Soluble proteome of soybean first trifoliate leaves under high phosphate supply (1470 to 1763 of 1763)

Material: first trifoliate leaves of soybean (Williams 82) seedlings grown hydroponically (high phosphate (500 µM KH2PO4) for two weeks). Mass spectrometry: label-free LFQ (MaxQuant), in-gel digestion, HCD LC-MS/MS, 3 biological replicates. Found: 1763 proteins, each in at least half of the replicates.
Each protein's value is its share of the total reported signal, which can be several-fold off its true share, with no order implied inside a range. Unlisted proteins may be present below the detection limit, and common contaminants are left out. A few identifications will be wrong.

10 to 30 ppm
A0A0R0E897 (Protein kinase domain-containing protein); A0A0R0EIZ5 (L-ascorbate oxidase); A0A0R0EL35 (COP9 signalosome complex subunit 2); A0A0R0F5F6 (CBM20 domain-containing protein); A0A0R0FLG2 (Phosphoribosyl-AMP cyclohydrolase domain-containing protein); A0A0R0FVK4 (Carboxypeptidase); A0A0R0G0P5 (Peptidase A1 domain-containing protein); A0A0R0G8E1 (starch synthase); A0A0R0GBB6 (RNA helicase); A0A0R0GFI8 (E1 ubiquitin-activating enzyme); A0A0R0H7H3 (t-SNARE coiled-coil homology domain-containing protein); A0A0R0I1Z0 (Amidase domain-containing protein); A0A0R0IE75 (SLH domain-containing protein); A0A0R0IGM1 (3-hydroxyisobutyryl-CoA hydrolase); A0A0R0IV52 (NADP-dependent oxidoreductase domain-containing protein); A0A0R0IVL3 (PIFI-like Ig-like domain-containing protein); A0A0R0J2L9 (GrpE protein homolog); A0A0R0JDT1 (AB hydrolase-1 domain-containing protein); A0A0R0JKV5 (L-ascorbate peroxidase); A0A0R0JYI2 (Uncharacterized protein); A0A0R0K3Y3 (non-specific serine/threonine protein kinase); A0A0R0KAL0 (Calnexin homolog); A0A0R0KKL6 (Methyltransferase); A0A0R0KL80 (1,4-alpha-glucan-branching enzyme 1, chloroplastic/amyloplastic); A0A0R0LC97 (SKP1-like protein).
A0A0R0LNH6 (Mg-protoporphyrin IX chelatase); A0A0R4J2Q9 (Peroxidase); A0A0R4J4R5 (Uncharacterized protein); A0A0R4J626 (Uncharacterized protein); ACCB-1 (Biotin carboxyl carrier protein of acetyl-CoA carboxylase, chloroplastic); accD (Acetyl-coenzyme A carboxylase carboxyl transferase subunit beta, chloroplastic); C6SWV2 (V-type proton ATPase subunit G); C6SWX2 (Thioredoxin-like protein Clot); C6SY81 (NADH dehydrogenase [ubiquinone] 1 alpha subcomplex subunit 6); C6T0F2 (Plastid lipid-associated protein/fibrillin conserved domain-containing protein); C6T2Q2 (7,8-dihydroneopterin aldolase); C6T8I5 (TauD/TfdA-like domain-containing protein); C6TDV2 (Serine/threonine protein kinase); C6TFP5 (Cyclase family protein); C6TGB8 (O-fucosyltransferase family protein); C6TGN8 (fructokinase); C6TMK2 (2,4-dienoyl-CoA reductase [(3E)-enoyl-CoA-producing]); CYP97B2 (Cytochrome P450 97B2, chloroplastic); DHPS1 (4-hydroxy-tetrahydrodipicolinate synthase, chloroplastic); GF14C (14-3-3-like protein C); GLYMA_02G160500 (HMA domain-containing protein); GLYMA_02G310900 (SSD domain-containing protein); GLYMA_03G110500 (glycine--tRNA ligase); GLYMA_03G187700 (Glycosyltransferase); GLYMA_03G234600 (Large ribosomal subunit protein uL15/eL18 domain-containing protein).
GLYMA_04G093400 (GRAM domain-containing protein); GLYMA_06G012000 (Protein RER1); GLYMA_06G080100 (Uncharacterized protein); GLYMA_07G028600 (glycerol kinase); GLYMA_07G046000 (pectinesterase); GLYMA_07G206800 (Cysteine synthase); GLYMA_07G225500 (Uncharacterized protein); GLYMA_08G030200 (Uncharacterized protein); GLYMA_08G093400 (Geranylgeranyl pyrophosphate synthase); GLYMA_08G200000 (Acid phosphatase); GLYMA_09G031800 (Small ribosomal subunit protein bS1c); GLYMA_09G071400 (Chlorophyll a-b binding protein, chloroplastic); GLYMA_09G151900 (Embryo-specific protein ATS3B); GLYMA_10G090500 (Methyltransferase); GLYMA_10G220100 (Ras-related protein Rab7); GLYMA_11G095100 (glucan endo-1,3-beta-D-glucosidase); GLYMA_12G001900 (CRAL-TRIO domain-containing protein); GLYMA_12G048900 (peptidylprolyl isomerase); GLYMA_12G064000 (Uncharacterized protein); GLYMA_12G090500 (F1F0-ATPase inhibitor protein); GLYMA_12G153000 (Fructose-bisphosphate aldolase); GLYMA_12G234800 (Uncharacterized protein); GLYMA_13G180400 (Thioredoxin domain-containing protein); GLYMA_13G183200 (Tyrosinase copper-binding domain-containing protein); GLYMA_14G038500 (Cysteine proteinase inhibitor).
GLYMA_14G221200 (Enoyl reductase (ER) domain-containing protein); GLYMA_15G056800 (Peptidylprolyl isomerase); GLYMA_15G275900 (PI-PLC Y-box domain-containing protein); GLYMA_16G119200 (chitinase); GLYMA_18G138400 (Carbonic anhydrase); GLYMA_18G146600 (Kinesin motor domain-containing protein); GLYMA_18G191800 (Bifunctional inhibitor/plant lipid transfer protein/seed storage helical domain-containing protein); GLYMA_19G154100 (Glutathione peroxidase); GLYMA_19G243000 (Cupin type-2 domain-containing protein); GLYMA_20G054600 (ubiquitinyl hydrolase 1); GLYMA_20G072400 (Uricase-2 isozyme 2); GLYMA_20G117100 (glutamine--tRNA ligase); GLYMA_20G143400 (Alpha/beta hydrolase fold-3 domain-containing protein); GLYMA_20G150100 (1,2-dihydroxy-3-keto-5-methylthiopentene dioxygenase); GLYMA_20G189500 (Dihydrolipoamide acetyltransferase component of pyruvate dehydrogenase complex); GRP (Glycine-rich RNA-binding protein); GT4 (Glycosyltransferase); I1J418 (Serine/threonine-protein phosphatase); I1J6H9 (Protein kinase domain-containing protein); I1J6R6 (Protein CHUP1, chloroplastic); I1JAP1 (Low-density receptor-like protein); I1JBE3 (RNA helicase); I1JDV9 (Metallo-beta-lactamase domain-containing protein); I1JME7 (Glutamate--tRNA ligase, chloroplastic/mitochondrial); I1JSW2 (Uncharacterized protein).
I1JTB0 (Uncharacterized protein); I1JTW0 (NADH:ubiquinone oxidoreductase-like 20kDa subunit domain-containing protein); I1JU36 (3-ketoacyl-CoA synthase); I1JV55 (NAD(P)H-hydrate epimerase); I1JYW6 (Thioredoxin domain-containing protein); I1K246 (Nicotinate phosphoribosyltransferase); I1K4Q9 (Ribosomal protein L6 N-terminal domain-containing protein); I1K5N2 (Aminoacyl-transfer RNA synthetases class-II family profile domain-containing protein); I1K6M6 (UDP-glucose 4-epimerase); I1K8U2 (ENTH domain-containing protein); I1K9B8 (ER membrane protein complex subunit 1); I1KAW9 (Rhodanese domain-containing protein); I1KB94 (Alpha-galactosidase); I1KEH3 (Electron transfer flavoprotein subunit alpha); I1KKB5 (Phospholipid/glycerol acyltransferase domain-containing protein); I1KQB3 (Uncharacterized protein); I1KQQ8 (Major facilitator superfamily (MFS) profile domain-containing protein); I1KRT0 (Uncharacterized protein); I1KSC8 (TOG domain-containing protein); I1KSP9 (ACT domain-containing protein); I1KVW7 (NAD(P)-binding domain-containing protein); I1KWE5 (RRM domain-containing protein); I1KYR5 (Enhancer of mRNA-decapping protein 4 WD40 repeat region domain-containing protein); I1LD04 (Dolichyl-diphosphooligosaccharide--protein glycosyltransferase subunit 1); I1LD09 (phosphoglucomutase (alpha-D-glucose-1,6-bisphosphate-dependent)).
I1LDQ6 (Tripeptidyl-peptidase 2); I1LH06 (SUF system FeS cluster assembly SufBD core domain-containing protein); I1LH81 (Casein kinase II subunit alpha); I1LJA7 (Coatomer subunit delta); I1LKP2 (Nicalin); I1LM66 (Ras-related protein RHN1); I1LPB4 (ABC transporter domain-containing protein); I1LQ03 (Nucleolar protein 58); I1LRA0 (Rieske domain-containing protein); I1LWK0 (PDZ domain-containing protein); I1LXX4 (Glycosyltransferase); I1M5E5 (Peptidase M20 dimerisation domain-containing protein); I1M5N7 (Phosphoribulokinase/uridine kinase domain-containing protein); I1MA57 (Aldehyde dehydrogenase); I1MB40 (ABC1 atypical kinase-like domain-containing protein); I1MBZ1 (AMP-dependent synthetase/ligase domain-containing protein); I1MG54 (Histidinol dehydrogenase, chloroplastic); I1MIM3 (MHD1 domain-containing protein); I1MKF6 (Cytochrome b5 heme-binding domain-containing protein); I1MM40 (3-hydroxyisobutyryl-CoA hydrolase); I1MM85 (mitochondrial processing peptidase); I1MNR1 (eRF1/Pelota-like N-terminal domain-containing protein); I1MNR6 (Omega-hydroxypalmitate O-feruloyl transferase); I1MRI5 (isoleucine--tRNA ligase); I1MST1 (Uncharacterized protein).
I1MTR0 (Aldehyde dehydrogenase domain-containing protein); I1MU68 (CTLH domain-containing protein); I1MZ22 (Phosphoinositide phospholipase C); I1N058 (Proteasome activator subunit 4); I1N3W8 (Cytochrome P450 monooxygenase); I1N787 (Sulfite oxidase); I1NAV4 (RRM domain-containing protein); I1NBL1 (RNA helicase); I1NBN5 (Protein transport protein Sec24-like); I1NDM7 ([fructose-bisphosphate aldolase]-lysine N-methyltransferase); I1NEN5 (Pre-mRNA-processing factor 19); I1NES7 (glutamate--tRNA ligase); I1NGC4 (Long-chain-fatty-acid--CoA ligase); I1NGN4 (phosphoglucomutase (alpha-D-glucose-1,6-bisphosphate-dependent)); I1NHY4 (C-terminal processing peptidase); I1NJ61 (DNA damage-binding protein 1); I1NJA0 (1,3-beta-glucan synthase); K7KHN1 (1,4-alpha-glucan-branching enzyme 1, chloroplastic/amyloplastic); K7KLM0 (ABC1 atypical kinase-like domain-containing protein); K7KR01 (MICOS complex subunit MIC60); K7KR25 (S-adenosylmethionine transporter); K7KVG4 (Fibrillarin); K7KVU9 (Uncharacterized protein); K7L8B5 (EF-hand domain-containing protein); K7LBF4 (Beta-glucosidase).
K7LBM2 (ATP citrate synthase); K7LNG5 (Isoflavone reductase); K7M9V3 (Dynamin-type G domain-containing protein); K7MGJ3 (non-specific serine/threonine protein kinase); K7MY44 (hydroxymethylglutaryl-CoA lyase); K7MY99 (Calcium-transporting ATPase); K7MYN2 (Uncharacterized protein); K7MZJ0 (Sucrose synthase); K7N346 (Uncharacterized protein); LOC100305501 (Remorin C-terminal domain-containing protein); LOC100305776 (Cyanobacterial aminoacyl-tRNA synthetase CAAD domain-containing protein); LOC100526993 (Uncharacterized protein); LOC100776184 (EGF-like domain-containing protein); LOC100776220 (RRM domain-containing protein); LOC100777219 (Pro-apoptotic serine protease NMA111); LOC100777838 (Uncharacterized protein); LOC100778995 (Glycosyltransferase); LOC100780375 (Uncharacterized protein); LOC100780824 (Adenylyl cyclase-associated protein); LOC100781480 (GYF domain-containing protein); LOC100781532 (Saccharopine dehydrogenase NADP binding domain-containing protein); LOC100781584 (2-hydroxyacyl-CoA lyase); LOC100781659 (indole-3-acetaldehyde oxidase); LOC100783652 (Uncharacterized protein); LOC100784046 (Isovaleryl-CoA dehydrogenase, mitochondrial).
LOC100784319 (adenylate kinase); LOC100784610 (STI1/HOP DP domain-containing protein); LOC100787481 (Ubiquitin carboxyl-terminal hydrolase); LOC100789257 (acetate--CoA ligase); LOC100793485 (Eukaryotic translation initiation factor 3 subunit I); LOC100793968 (Uncharacterized protein); LOC100797017 (Benzyl alcohol O-benzoyltransferase); LOC100797696 (Proline-rich protein); LOC100798636 (Heat shock cognate 70 kDa protein); LOC100799867 (Uncharacterized protein); LOC100799926 (Dihydrolipoamide acetyltransferase component of pyruvate dehydrogenase complex); LOC100802398 (Peptidase metallopeptidase domain-containing protein); LOC100804911 (WPP domain-containing protein); LOC100805596 (Uncharacterized protein); LOC100806107 (Glucose-6-phosphate 1-dehydrogenase); LOC100806480 (RRM domain-containing protein); LOC100806525 (caffeate O-methyltransferase); LOC100807226 (DJ-1/PfpI domain-containing protein); LOC100808771 (D-3-phosphoglycerate dehydrogenase); LOC100809737 (3-isopropylmalate dehydratase); LOC100809896 (EF-hand domain-containing protein); LOC100810846 (Glutathione reductase); LOC100810907 (UDP-glucose 6-dehydrogenase); LOC100810915 (DUF1682 family protein); LOC100811089 (3-phosphoshikimate 1-carboxyvinyltransferase).
LOC100811995 (Uncharacterized protein); LOC100812398 (Triosephosphate isomerase, chloroplastic); LOC100812632 (Peptidylprolyl isomerase); LOC100814031 (Peroxisomal and mitochondrial division factor 2); LOC100814531 (Purple acid phosphatase); LOC100815384 (Carbohydrate-binding-like fold protein); LOC100815887 (3-ketoacyl-CoA synthase); LOC100816177 (Glycosyltransferase N-terminal domain-containing protein); LOC100816984 (Dehydrin); LOC100817130 (Purple acid phosphatase); LOC100817195 (CN hydrolase domain-containing protein); LOC100817645 (Glycosyltransferase); LOC100819703 (Uncharacterized protein); LOC100820063 (Uncharacterized protein); LOC100820194 (Uncharacterized protein); LOC102663960 (galactinol--sucrose galactosyltransferase); NANMT1 (Nicotinate N-methyltransferase 1); ndhK (NAD(P)H-quinone oxidoreductase subunit K, chloroplastic); P22177 (Proliferating cell nuclear antigen); PM37 (Seed maturation protein PM37); PR10 (Pathogenesis-related protein 10); rpoA (DNA-directed RNA polymerase subunit alpha); rps12-A (Small ribosomal subunit protein uS12cz/uS12cy); rps14 (Small ribosomal subunit protein uS14c); SS (Sucrose synthase).
ycf3 (Photosystem I assembly protein Ycf3).

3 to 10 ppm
A0A0R0FDK6 (Lysosomal Pro-X carboxypeptidase); A0A0R0I5F6 (RCK N-terminal domain-containing protein); A0A0R0IV62 (Clp R domain-containing protein); A0A0R0KX47 (Lysosomal Pro-X carboxypeptidase); A0A0R0LB39 (Uncharacterized protein); C6SVB6 (UspA domain-containing protein); C6TE08 (cinnamoyl-CoA reductase); GLYMA_02G156800 (Legume lectin domain-containing protein) [I1JFJ9]; GLYMA_02G254500 (Signal peptidase complex subunit 2) [I1JI59]; GLYMA_09G070700 (Methylthioribose-1-phosphate isomerase) [A0A0R0IB61]; GLYMA_11G154200 (Uridine 5'-monophosphate synthase) [I1LLC6]; GLYMA_11G234500 (Soluble NSF attachment protein 11) [I1LMW7]; GLYMA_12G086800 (acid phosphatase) [A0A0R0HBQ9]; GLYMA_13G364200 (DNA/RNA-binding protein Alba-like domain-containing protein) [I1M5S6]; GLYMA_16G008600 (Flavonoid 3'-monooxygenase) [A0A0R0FVX1]; I1K2H6 (Xyloglucan endotransglucosylase/hydrolase); I1KUK8 (Protein RETICULATA-RELATED 1, chloroplastic); I1LCJ1 (ATP-dependent 6-phosphofructokinase); I1LCN2 (K Homology domain-containing protein); I1LQ62 (Phospholipase A-2-activating protein); I1LTD4 (NIF system FeS cluster assembly NifU C-terminal domain-containing protein); I1LU10 (Uncharacterized protein); I1MAW4 (Cytochrome c oxidase subunit 6b-1); I1MUD6 (Serine-threonine kinase receptor-associated protein); K7KAE0 (Nicotinate-nucleotide pyrophosphorylase [carboxylating]); K7LRX9 (AMP-dependent synthetase/ligase domain-containing protein); K7M7U0 (HECT-type E3 ubiquitin transferase); K7MDW5 (RNA helicase); LOC100780069 (Serine carboxypeptidase-like 19) [I1JM17].
LOC100785850 (Peptide N-acetyl-beta-D-glucosaminyl asparaginase amidase A N-terminal domain-containing protein) [I1KDK5]; LOC100797559 (Enoyl reductase (ER) domain-containing protein) [I1JEV3]; LOC100798134 (Glucose-6-phosphate isomerase) [K7MVZ6]; LOC100799062 (EF-hand domain-containing protein) [K7M290]; LOC100800090 (Amine oxidase) [I1NGE0]; LOC100805334 (Uncharacterized protein) [I1J4K5]; LOC100809491 (ABC transporter domain-containing protein) [I1LL18]; LOC100810357 (Porphobilinogen deaminase, chloroplastic) [I1LIL1]; LOC100810510 (ABC transporter B family member 25) [I1MT85]; LOC100811755 (Glutamine cyclotransferase) [I1L317]; LOC100814825 (Hyaluronan/mRNA-binding protein domain-containing protein) [I1N466]; LOC100816527 (Cysteine proteinase inhibitor) [A0A0R4J598]; Pti1a (Pti1 kinase-like protein) [Q9LKY4]; ycf2-A (Protein Ycf2) [Q2PMM5].